Title: EFCAB2 (Dynein regulatory complex protein 8), Homo sapiens

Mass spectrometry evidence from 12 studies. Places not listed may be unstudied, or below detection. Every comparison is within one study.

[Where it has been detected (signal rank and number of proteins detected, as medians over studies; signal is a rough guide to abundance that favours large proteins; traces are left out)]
* sperm | no. 2400 of 5000 (4 studies, 1500 to 3300)
* PANC-1 cells | no. 5200 of 8400 (1 study)

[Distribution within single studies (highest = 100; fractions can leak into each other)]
* MDA-MB-157 cells 100, CAL-51 cells 91, SUM149PT cells 66, BT-20 cells 64, down to T47D cells 37
* ALL-PO cells 100, SUP-B15 cells 84, REH cells 71, MHH-CALL-4 cells 70, down to A3 cells 13

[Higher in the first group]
* human HEK293T cells; MG132 vs DMSO in complete medium: 1.7-fold (n=4)
* human HEK293T cells; MG132 vs DMSO in cysteine-free medium: 1.5-fold (n=4)
* H9 human embryonic stem cells differentiating into induced neurons by NGN2 induction; day 1 vs day 0 of neuronal differentiation: 1.9-fold (n=2)
* H9 human embryonic stem cells differentiating into induced neurons by NGN2 induction; day 2 vs day 0 of neuronal differentiation: 1.9-fold (n=2)
* H9 human embryonic stem cells differentiating into induced neurons by NGN2 induction; day 6 vs day 0 of neuronal differentiation: 1.8-fold (n=2)
* H9 human embryonic stem cells differentiating into induced neurons by NGN2 induction; day 8 vs day 0 of neuronal differentiation: 2.3-fold (n=2); this study has 2 more such comparisons

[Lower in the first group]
* human Huh7 hepatoma cells; 10 mM FAC with copper vs untreated: 1.6-fold (n=4)
* human NCI-H1944 lung adenocarcinoma cells; IFN-γ (24 h) vs no IFN-γ, both with PTP4A1 siRNA: 1.4-fold (n=3)
* human PaTu-8988T pancreatic cancer cells; 5 uM brequinar (24 h) vs DMSO: 1.5-fold (n=3)